**Ccdc88b, Coiled-coil domain containing 88B, Rattus norvegicus**

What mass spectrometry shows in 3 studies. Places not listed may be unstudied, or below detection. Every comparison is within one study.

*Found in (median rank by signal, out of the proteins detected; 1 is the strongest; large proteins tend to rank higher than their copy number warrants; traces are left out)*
• NR8383 cells [no. 2400 of 6000 (1 study)]

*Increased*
• lung tissue of rats | 3 h after oleic acid vs before treatment | 1.7x (n=3)
• lung tissue of rats | 6 h after oleic acid vs before treatment | 1.8x (n=3)

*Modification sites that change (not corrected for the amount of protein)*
• S1263 and/or S1266 phosphorylation (D3ZTC4): differentiated rat L6 myotubes | hyperosmotic stress vs untreated | 2.5x lower (n=3)